== Proteins of non-lesional human skin from patients with invasive cutaneous squamous cell carcinoma (1 to 458 of 2750) ==

During surgery for invasive cutaneous squamous cell carcinoma, a piece of healthy-looking skin was taken at least 5 cm from the tumour as a matched control. The tissue was lysed in RIPA buffer and its proteins were measured by label-free mass spectrometry. Invasive cSCC is a keratinocyte cancer that has grown through the basement membrane into the dermis.

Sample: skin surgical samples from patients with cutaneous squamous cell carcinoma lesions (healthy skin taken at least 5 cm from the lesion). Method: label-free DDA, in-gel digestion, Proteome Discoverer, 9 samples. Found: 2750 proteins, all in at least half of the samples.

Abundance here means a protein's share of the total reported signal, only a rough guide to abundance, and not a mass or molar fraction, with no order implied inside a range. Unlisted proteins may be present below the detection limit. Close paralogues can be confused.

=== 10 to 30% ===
- ALB – Albumin

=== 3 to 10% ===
- KRT1 – Keratin, type II cytoskeletal 1
- KRT10 – Keratin, type I cytoskeletal 10

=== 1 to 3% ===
- HBB – Hemoglobin subunit beta
- KRT5 – Keratin, type II cytoskeletal 5
- VIM – Vimentin

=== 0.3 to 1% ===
- AHNAK – Neuroblast differentiation-associated protein AHNAK
- ANXA2 – Annexin A2
- APCS – Serum amyloid P-component
- C3 – Complement C3
- COL6A3 – Collagen alpha-3(VI) chain
- CTNNA1 – Catenin alpha-1
- DSP – Desmoplakin
- ENO1 – Alpha-enolase
- FASN – Fatty acid synthase
- FLNA – Filamin-A
- GAPDH – Glyceraldehyde-3-phosphate dehydrogenase
- H4C1 – Histone H4
- HBA1 – Hemoglobin subunit alpha
- IGHG1 – Immunoglobulin heavy constant gamma 1
- IGKC – Immunoglobulin kappa constant
- KRT14 – Keratin, type I cytoskeletal 14
- KRT2 – Keratin, type II cytoskeletal 2 epidermal
- LGALS7 – Galectin-7
- LUM – Lumican
- MPO – Myeloperoxidase
- MYH9 – Myosin-9
- PLEC – Plectin
- QDPR – Dihydropteridine reductase
- RPS8 – Small ribosomal subunit protein eS8
- TF – Serotransferrin

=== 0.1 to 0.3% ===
- A2M – Alpha-2-macroglobulin
- ACTN4 – Alpha-actinin-4
- ADH1B – All-trans-retinol dehydrogenase [NAD(+)] ADH1B
- AHNAK2 – Protein AHNAK2
- ALDOA – Fructose-bisphosphate aldolase A
- ANXA1 – Annexin A1
- ANXA5 – Annexin A5
- APOA1 – Apolipoprotein A-I
- APOB – Apolipoprotein B-100
- ATP5F1A – ATP synthase F(1) complex subunit alpha, mitochondrial
- ATP5F1B – ATP synthase F(1) complex subunit beta, mitochondrial
- CLTC – Clathrin heavy chain
- COL12A1 – Collagen alpha-1(XII) chain
- COL14A1 – Collagen alpha-1(XIV) chain
- COL6A1 – Collagen alpha-1(VI) chain
- COL6A2 – Collagen alpha-2(VI) chain
- CPA3 – Mast cell carboxypeptidase A
- CTSD – Cathepsin D
- CTSG – Cathepsin G
- DCN – Decorin
- DYNC1H1 – Cytoplasmic dynein 1 heavy chain 1
- EEF1A1 – Elongation factor 1-alpha
- EEF2 – Elongation factor 2
- EIF3L – Eukaryotic translation initiation factor 3 subunit L
- FABP5 – Fatty acid-binding protein 5
- FGA – Fibrinogen alpha chain
- FGB – Fibrinogen beta chain
- FGG – Fibrinogen gamma chain
- FLNB – Filamin-B
- GSDMA – Gasdermin-A
- GSN – Gelsolin
- GSTP1 – Glutathione S-transferase P
- H3-3A – Histone H3.3
- HP – Haptoglobin
- HPX – Hemopexin
- HSP90B1 – Endoplasmin
- HSPA5 – Endoplasmic reticulum chaperone BiP
- HSPB1 – Heat shock protein beta-1
- IGHA1 – Immunoglobulin heavy constant alpha 1
- IQGAP1 – Ras GTPase-activating-like protein IQGAP1
- JUP – Junction plakoglobin
- KRT16 – Keratin, type I cytoskeletal 16
- KRT17 – Keratin, type I cytoskeletal 17
- KRT7 – Keratin, type II cytoskeletal 7
- KRT79 – Keratin, type II cytoskeletal 79
- LDHA – L-lactate dehydrogenase A chain
- MDH2 – Malate dehydrogenase, mitochondrial
- MTHFD1 – C-1-tetrahydrofolate synthase, cytoplasmic
- MYH11 – Myosin-11
- P4HB – Protein disulfide-isomerase
- PFN1 – Profilin-1
- PGK1 – Phosphoglycerate kinase 1
- PKM – Pyruvate kinase PKM
- PPIA – Peptidyl-prolyl cis-trans isomerase A
- PPIB – Peptidyl-prolyl cis-trans isomerase B
- PRDX1 – Peroxiredoxin-1
- PRDX6 – Peroxiredoxin-6
- RPS27A – Ubiquitin-ribosomal protein eS31 fusion protein
- S100A8 – Protein S100-A8
- SERPINB5 – Serpin B5
- SFN – 14-3-3 protein sigma
- SPTAN1 – Spectrin alpha chain, non-erythrocytic 1
- TKT – Transketolase
- TLN1 – Talin-1
- TPI1 – Triosephosphate isomerase
- TPSB2 – Tryptase beta-2
- VCL – Vinculin
- VCP – Transitional endoplasmic reticulum ATPase
- WDR1 – WD repeat-containing protein 1
- YWHAZ – 14-3-3 protein zeta/delta

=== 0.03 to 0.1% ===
- ACADVL – Very long-chain specific acyl-CoA dehydrogenase, mitochondrial
- ACO1 – Cytoplasmic aconitate hydratase
- ACO2 – Aconitate hydratase, mitochondrial
- ACSL1 – Long-chain-fatty-acid--CoA ligase 1
- AHCY – Adenosylhomocysteinase
- AIFM1 – Apoptosis-inducing factor 1, mitochondrial
- ALDH1A1 – Aldehyde dehydrogenase 1A1
- ALDH2 – Aldehyde dehydrogenase, mitochondrial
- ALDH9A1 – 4-trimethylaminobutyraldehyde dehydrogenase
- ANXA4 – Annexin A4
- ANXA6 – Annexin A6
- AOC3 – Amine oxidase [copper-containing] 3
- AP2M1 – AP-2 complex subunit mu
- APMAP – Adipocyte plasma membrane-associated protein
- APOA4 – Apolipoprotein A-IV
- APOD – Apolipoprotein D
- APOE – Apolipoprotein E
- ARHGDIA – Rho GDP-dissociation inhibitor 1
- ARPC2 – Actin-related protein 2/3 complex subunit 2
- ARPC4 – Actin-related protein 2/3 complex subunit 4
- ATP1A1 – Sodium/potassium-transporting ATPase subunit alpha-1
- AZGP1 – Zinc-alpha-2-glycoprotein
- BGN – Biglycan
- BLMH – Bleomycin hydrolase
- C9 – Complement component C9
- CA1 – Carbonic anhydrase 1
- CALM3 – Calmodulin-3
- CALML3 – Calmodulin-like protein 3
- CALR – Calreticulin
- CAND1 – Cullin-associated NEDD8-dissociated protein 1
- CANX – Calnexin
- CAP1 – Adenylyl cyclase-associated protein 1
- CAPG – Macrophage-capping protein
- CAPN1 – Calpain-1 catalytic subunit
- CASP14 – Caspase-14
- CAT – Catalase
- CBR1 – Carbonyl reductase [NADPH] 1
- CCT3 – T-complex protein 1 subunit gamma
- CCT6A – T-complex protein 1 subunit zeta
- CCT8 – T-complex protein 1 subunit theta
- CFH – Complement factor H
- CFL1 – Cofilin-1
- CKAP4 – Cytoskeleton-associated protein 4
- CLIC1 – Chloride intracellular channel protein 1
- CLU – Clusterin
- CMA1 – Chymase
- COL1A1 – Collagen alpha-1(I) chain
- COL1A2 – Collagen alpha-2(I) chain
- CS – Citrate synthase, mitochondrial
- CSTA – Cystatin-A
- CSTB – Cystatin-B
- CYB5R3 – NADH-cytochrome b5 reductase 3
- DDB1 – DNA damage-binding protein 1
- DES – Desmin
- DPYSL2 – Dihydropyrimidinase-related protein 2
- DSG1 – Desmoglein-1
- EEF1G – Elongation factor 1-gamma
- EHD2 – EH domain-containing protein 2
- EIF4A1 – Eukaryotic initiation factor 4A-I
- EPHX1 – Epoxide hydrolase 1
- EPPK1 – Epiplakin
- EVPL – Envoplakin
- EZR – Ezrin
- F13A1 – Coagulation factor XIII A chain
- FDPS – Farnesyl pyrophosphate synthase
- FLG – Filaggrin
- FN1 – Fibronectin
- FSCN1 – Fascin
- FTH1 – Ferritin heavy chain
- FTL – Ferritin light chain
- GANAB – Neutral alpha-glucosidase AB
- GC – Gc-globulin
- GDI2 – Rab GDP dissociation inhibitor beta
- GLUD1 – Glutamate dehydrogenase 1, mitochondrial
- GOT2 – Aspartate aminotransferase, mitochondrial
- GPI – Glucose-6-phosphate isomerase
- H2BC18 – Histone H2B type 2-F
- HADHA – Enoyl-CoA hydratase
- HADHB – Trifunctional enzyme subunit beta, mitochondrial
- HBD – Hemoglobin subunit delta
- HEBP2 – Heme-binding protein 2
- HK1 – Hexokinase-1
- HNRNPA1 – Helix-destabilizing protein
- HNRNPA2B1 – Heterogeneous nuclear ribonucleoproteins A2/B1
- HNRNPC – Heterogeneous nuclear ribonucleoproteins C1/C2
- HNRNPU – Heterogeneous nuclear ribonucleoprotein U
- HP1BP3 – Heterochromatin protein 1-binding protein 3
- HSP90AA1 – Heat shock protein HSP 90-alpha
- HSP90AB1 – Heat shock protein HSP 90-beta
- HSPA1B – Heat shock 70 kDa protein 1B
- HSPA8 – Heat shock cognate 71 kDa protein
- HSPA9 – 75 kDa glucose-regulated protein
- HSPD1 – 60 kDa chaperonin
- HSPG2 – Basement membrane-specific heparan sulfate proteoglycan core protein
- IDH1 – Isocitrate dehydrogenase [NADP] cytoplasmic
- IDH2 – Isocitrate dehydrogenase [NADP], mitochondrial
- IGHM – Immunoglobulin heavy constant mu
- IGLC2 – Immunoglobulin lambda constant 2
- IGLL5 – Immunoglobulin lambda-like polypeptide 5
- ILF3 – Interleukin enhancer-binding factor 3
- IMMT – MICOS complex subunit MIC60
- KRT15 – Keratin, type I cytoskeletal 15
- KRT19 – Keratin, type I cytoskeletal 19
- KRT6A – Keratin, type II cytoskeletal 6A
- KRT77 – Keratin, type II cytoskeletal 1b
- KRT8 – Keratin, type II cytoskeletal 8
- LAP3 – Cytosol aminopeptidase
- LCP1 – Plastin-2
- LDHB – L-lactate dehydrogenase
- LGALS1 – Galectin-1
- LGALS3 – Galectin-3
- LMNA – Prelamin-A/C
- LMNB2 – Lamin-B2
- LYZ – Lysozyme C
- MDH1 – Malate dehydrogenase
- MPZ – Myelin peripheral protein
- MSN – Moesin
- MVP – Major vault protein
- MYL6 – Myosin light polypeptide 6
- MYO1C – Unconventional myosin-Ic
- NCL – Nucleolin
- NNMT – Nicotinamide N-methyltransferase
- NPEPPS – Aminopeptidase
- ORM1 – Alpha-1-acid glycoprotein 1
- PARP1 – Poly [ADP-ribose] polymerase 1
- PDCD6IP – Programmed cell death 6-interacting protein
- PDIA3 – Protein disulfide-isomerase A3
- PEBP1 – Phosphatidylethanolamine-binding protein 1
- PGAM1 – Phosphoglycerate mutase 1
- PGD – 6-phosphogluconate dehydrogenase, decarboxylating
- PHB1 – Prohibitin 1
- PHB2 – Prohibitin-2
- PHGDH – D-3-phosphoglycerate dehydrogenase
- PKP1 – Plakophilin-1
- PLS3 – Plastin-3
- PLXNB2 – Plexin-B2
- POSTN – Periostin
- PPL – Periplakin
- PRDX2 – Peroxiredoxin-2
- PRDX5 – Peroxiredoxin-5, mitochondrial
- PRELP – Prolargin
- PRKDC – DNA-dependent protein kinase catalytic subunit
- PSME1 – Proteasome activator complex subunit 1
- PYGB – Glycogen phosphorylase, brain form
- RAB11B – Ras-related protein Rab-11B
- RACK1 – Small ribosomal subunit protein RACK1
- RAN – GTP-binding nuclear protein Ran
- RNH1 – Ribonuclease inhibitor
- RPL10A – Large ribosomal subunit protein uL1
- RPL4 – Large ribosomal subunit protein uL4
- RPL6 – Large ribosomal subunit protein eL6
- RPL7 – Large ribosomal subunit protein uL30
- RPL7A – Large ribosomal subunit protein eL8
- RPL8 – Large ribosomal subunit protein uL2
- RPLP0 – Large ribosomal subunit protein uL10
- RPN1 – Dolichyl-diphosphooligosaccharide--protein glycosyltransferase subunit 1
- RPS13 – Small ribosomal subunit protein uS15
- RPS16 – 40S ribosomal protein S16
- RPS18 – Small ribosomal subunit protein uS13
- RPS2 – Small ribosomal subunit protein uS5
- RPS25 – Small ribosomal subunit protein eS25
- RPS3 – Small ribosomal subunit protein uS3
- RPS9 – Small ribosomal subunit protein uS4
- RPSA – Small ribosomal subunit protein uS2
- S100A9 – Protein S100-A9
- SBSN – Suprabasin
- SELENBP1 – Methanethiol oxidase
- SERPINA1 – Alpha-1-antitrypsin
- SERPINA3 – Alpha-1-antichymotrypsin
- SERPINC1 – Antithrombin-III
- SFPQ – Splicing factor, proline- and glutamine-rich
- SH3BGRL – Adapter SH3BGRL
- SLC25A3 – Solute carrier family 25 member 3
- SLC25A5 – ADP/ATP translocase 2
- SNRPA1 – U2 small nuclear ribonucleoprotein A'
- SOD2 – Superoxide dismutase [Mn], mitochondrial
- SOD3 – Extracellular superoxide dismutase [Cu-Zn]
- SPTBN1 – Spectrin beta chain, non-erythrocytic 1
- STIP1 – Stress-induced-phosphoprotein 1
- SULT2B1 – Sulfotransferase 2B1
- TAGLN – Transgelin
- TAGLN2 – Transgelin-2
- TALDO1 – Transaldolase
- TCP1 – T-complex protein 1 subunit alpha
- TGFBI – Transforming growth factor-beta-induced protein ig-h3
- TPM3 – Tropomyosin alpha-3 chain
- TPM4 – Tropomyosin alpha-4 chain
- TRIM29 – Tripartite motif-containing protein 29
- TUBB – Tubulin beta chain
- TUFM – Elongation factor Tu, mitochondrial
- TXN – Thioredoxin
- TYMP – Thymidine phosphorylase
- UBA1 – Ubiquitin-like modifier-activating enzyme 1
- VAT1 – Synaptic vesicle membrane protein VAT-1 homolog
- VDAC1 – Non-selective voltage-gated ion channel VDAC1
- VDAC2 – Outer mitochondrial membrane protein porin 2
- VPS35 – Vacuolar protein sorting-associated protein 35
- VTN – Vitronectin
- XRCC5 – X-ray repair cross-complementing protein 5
- XRCC6 – X-ray repair cross-complementing protein 6
- YWHAB – 14-3-3 protein beta/alpha
- YWHAE – 14-3-3 protein epsilon
- YWHAQ – 14-3-3 protein theta

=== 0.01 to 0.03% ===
- A1BG – Alpha-1B-glycoprotein
- ACAA2 – 3-ketoacyl-CoA thiolase, mitochondrial
- ACLY – ATP-citrate synthase
- ACTB – Actin, cytoplasmic 1
- ACTR2 – Actin-related protein 2
- ACTR3 – Actin-related protein 3
- ADH5 – Alcohol dehydrogenase class-3
- AHSG – Alpha-2-HS-glycoprotein
- AKR1A1 – Aldo-keto reductase family 1 member A1
- ALDH3A2 – Aldehyde dehydrogenase family 3 member A2
- ALDH7A1 – Alpha-aminoadipic semialdehyde dehydrogenase
- ALDOC – Fructose-bisphosphate aldolase C
- AMBP – Protein AMBP
- ANXA11 – Annexin A11
- ANXA7 – Annexin A7
- APOH – Beta-2-glycoprotein 1
- APRT – Adenine phosphoribosyltransferase
- ARG1 – Arginase-1
- ATP2A2 – Sarcoplasmic/endoplasmic reticulum calcium ATPase 2
- ATP5PD – ATP synthase peripheral stalk subunit d, mitochondrial
- ATP5PO – ATP synthase peripheral stalk subunit OSCP, mitochondrial
- ATP6V1A – V-type proton ATPase catalytic subunit A
- B4E1Z4 – C3/C5 convertase
- BLVRB – Flavin reductase (NADPH)
- CA2 – Carbonic anhydrase 2
- CAV1 – Caveolin-1
- CCT2 – T-complex protein 1 subunit beta
- CCT4 – T-complex protein 1 subunit delta
- CKB – Creatine kinase B-type
- CKMT1A – Creatine kinase U-type, mitochondrial
- CNDP2 – Cytosolic non-specific dipeptidase
- COPA – Coatomer subunit alpha
- COPG2 – Coatomer subunit gamma-2
- CORO1A – Coronin-1A
- COX4I1 – Cytochrome c oxidase subunit 4 isoform 1, mitochondrial
- CRABP2 – Cellular retinoic acid-binding protein 2
- CSNK1A1 – Casein kinase I isoform alpha
- CYB5A – Cytochrome b5
- DARS1 – Aspartate--tRNA ligase, cytoplasmic
- DDAH2 – Putative hydrolase DDAH2
- DECR1 – 2,4-dienoyl-CoA reductase [(3E)-enoyl-CoA-producing], mitochondrial
- DHX9 – ATP-dependent RNA helicase A
- DLST – Dihydrolipoyllysine-residue succinyltransferase component of 2-oxoglutarate dehydrogenase complex, mitochondrial
- DPYSL3 – Dihydropyrimidinase-related protein 3
- DSC3 – Desmocollin-3
- EEF1D – Elongation factor 1-delta
- EFEMP1 – EGF-containing fibulin-like extracellular matrix protein 1
- EIF3A – Eukaryotic translation initiation factor 3 subunit A
- EIF4A3 – Eukaryotic initiation factor 4A-III
- EIF5A – Eukaryotic translation initiation factor 5A
- ERAP1 – Endoplasmic reticulum aminopeptidase 1
- ETFB – Electron transfer flavoprotein subunit beta
- FADS2 – Acyl-CoA 6-desaturase
- FBLN1 – Fibulin-1
- FH – Fumarate hydratase, mitochondrial
- G6PD – Glucose-6-phosphate 1-dehydrogenase
- GCN1 – Stalled ribosome sensor GCN1
- GOT1 – Aspartate aminotransferase, cytoplasmic
- GSTO1 – Glutathione S-transferase omega-1
- HNRNPA3 – Heterogeneous nuclear ribonucleoprotein A3
- HNRNPD – Heterogeneous nuclear ribonucleoprotein D0
- HNRNPM – Heterogeneous nuclear ribonucleoprotein M
- HSPA4 – Heat shock 70 kDa protein 4
- IDE – Insulin-degrading enzyme
- IGHG2 – Immunoglobulin heavy constant gamma 2
- IGHG3 – Immunoglobulin heavy constant gamma 3
- IGHV3-30 – Immunoglobulin heavy variable 3-30
- ILF2 – Interleukin enhancer-binding factor 2
- ITGAM – Integrin alpha-M
- IVL – Involucrin
- KNG1 – Kininogen-1
- KPNB1 – Importin subunit beta-1
- KRT18 – Keratin, type I cytoskeletal 18
- KRT6B – Keratin, type II cytoskeletal 6B
- LMAN2 – Vesicular integral-membrane protein VIP36
- LMNB1 – Lamin-B1
- LRPPRC – Leucine-rich PPR motif-containing protein, mitochondrial
- LTA4H – Leukotriene A-4 hydrolase
- LTF – Lactotransferrin
- MACROH2A1 – Core histone macro-H2A.1
- MCM5 – DNA helicase
- MIF – Macrophage migration inhibitory factor
- MYOF – Myoferlin
- NAGK – N-acetyl-D-glucosamine kinase
- NAMPT – Nicotinamide phosphoribosyltransferase
- NDUFS1 – NADH-ubiquinone oxidoreductase 75 kDa subunit, mitochondrial
- NME1-NME2 – Nucleoside diphosphate kinase
- NPM1 – Nucleophosmin
- NSF – Vesicle-fusing ATPase
- OGDH – 2-oxoglutarate dehydrogenase complex component E1
- OGN – Mimecan
- PA2G4 – Proliferation-associated protein 2G4
- PABPC1 – Polyadenylate-binding protein
- PARK7 – Parkinson disease protein 7
- PCBP1 – Poly(rC)-binding protein 1
- PDIA4 – Protein disulfide-isomerase A4
- PDIA6 – Protein disulfide-isomerase A6
- PGM1 – Phosphoglucomutase-1
- PGM2 – Phosphopentomutase
- PKP3 – Plakophilin-3
- PLIN3 – Perilipin-3
- PPP2R1A – Serine/threonine-protein phosphatase 2A 65 kDa regulatory subunit A alpha isoform
- PRDX3 – Thioredoxin-dependent peroxide reductase, mitochondrial
- PRKCSH – Glucosidase 2 subunit beta
- PRXL2A – Peroxiredoxin-like 2A
- PSMA1 – Proteasome subunit alpha type-1
- PSMA5 – Proteasome subunit alpha type-5
- PSMA6 – Proteasome subunit alpha type-6
- PSMA7 – Proteasome subunit alpha type-7
- PSMD11 – 26S proteasome non-ATPase regulatory subunit 11
- PSMD2 – 26S proteasome non-ATPase regulatory subunit 2
- RAB7A – Ras-related protein Rab-7a
- RPL11 – Large ribosomal subunit protein uL5
- RPL12 – Large ribosomal subunit protein uL11
- RPL13 – Large ribosomal subunit protein eL13
- RPL13A – Large ribosomal subunit protein uL13
- RPL18 – 60S ribosomal protein L18
- RPL22 – 60S ribosomal protein L22
- RPL23A – 60S ribosomal protein L23a
- RPL27 – Large ribosomal subunit protein eL27
- RPL27A – 60S ribosomal protein L27a
- RPL3 – Large ribosomal subunit protein uL3
- RPL5 – 60S ribosomal protein L5
- RPN2 – Dolichyl-diphosphooligosaccharide--protein glycosyltransferase subunit 2
- RPS11 – Small ribosomal subunit protein uS17
- RPS14 – 40S ribosomal protein S14
- RPS20 – Small ribosomal subunit protein uS10
- RPS4X – Small ribosomal subunit protein eS4, X isoform
- RPS5 – 40S ribosomal protein S5
- RPS6 – Small ribosomal subunit protein eS6
- RRBP1 – Ribosome-binding protein 1
- RUVBL2 – RuvB-like 2
- S100A10 – Protein S100-A10
- S100A6 – Protein S100-A6
- SAMHD1 – Deoxynucleoside triphosphate triphosphohydrolase SAMHD1
- SARS1 – Seryl-tRNA synthetase
- SEPTIN2 – Septin-2
- SERPINB1 – Leukocyte elastase inhibitor
- SERPINB3 – Serpin B3
- SERPINF1 – Pigment epithelium-derived factor
- SERPING1 – Plasma protease C1 inhibitor
- SF3B3 – Splicing factor 3B subunit 3
- SND1 – Staphylococcal nuclease domain-containing protein 1
- SOD1 – Superoxide dismutase [Cu-Zn]
- SPTBN2 – Spectrin beta chain, non-erythrocytic 2
- ST13 – Hsc70-interacting protein
- STAT1 – Signal transducer and activator of transcription 1-alpha/beta
- STOM – Stomatin
- TJP1 – Tight junction protein ZO-1
- TTR – Transthyretin
- TUBA4A – Tubulin alpha-4A chain
- TUBB4B – Tubulin beta-4B chain
- UQCRC1 – Cytochrome b-c1 complex subunit 1, mitochondrial
- UQCRC2 – Cytochrome b-c1 complex subunit 2, mitochondrial

The top of the list combines blood-derived proteins (albumin, hemoglobin, transferrin, IgG), epidermal proteins (keratins 1, 10, 5, 2 and 14, galectin-7, desmoplakin, plakoglobin) and dermal matrix (collagen VI, lumican, decorin). Myeloperoxidase reflects neutrophils, most likely those in the blood within the sample. Glycolytic enzymes such as GAPDH, enolase, phosphoglycerate kinase and lactate dehydrogenase A rank among the most abundant cellular enzymes.